XP_001927358.1 – prefoldin subunit 2, Sus scrofa

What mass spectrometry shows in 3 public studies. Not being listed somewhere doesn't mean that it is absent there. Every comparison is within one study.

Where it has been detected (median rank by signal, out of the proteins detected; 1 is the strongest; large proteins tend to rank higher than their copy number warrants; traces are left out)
- muscle satellite cells: no. 860 of 2700 (1 study)
- heart: no. 980 of 1700 (1 study)
- skeletal muscle: no. 1100 of 2100 (1 study)
- skeletal muscle (thigh): no. 1100 of 1700 (1 study)
- skeletal muscle (upper arm): no. 1100 of 1600 (1 study)